DCTN2, Dynactin subunit 2, Equus caballus

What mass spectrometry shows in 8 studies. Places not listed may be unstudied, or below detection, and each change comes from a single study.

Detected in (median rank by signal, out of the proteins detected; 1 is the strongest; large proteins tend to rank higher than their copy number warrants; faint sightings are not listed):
* right ventricle: #640 of 4600 (1 study)
* myofibroblasts: #580 of 3200 (1 study)
* right atrium: #730 of 3900 (2 studies, 510 to 950)
* synovial fluid: #320 of 670 (1 study)
* endometrium: #560 of 2000 (1 study)
* left atrium: #700 of 3100 (3 studies, 550 to 1000)
* left ventricle: #920 of 3600 (2 studies, 660 to 1200)
* superficial digital flexor tendon: #1100 of 4600 (1 study)
* common digital extensor tendon: #1200 of 3800 (1 study)
* deep digital flexor tendon: #1200 of 3900 (1 study)
* articular cartilage: #1100 of 3000 (1 study)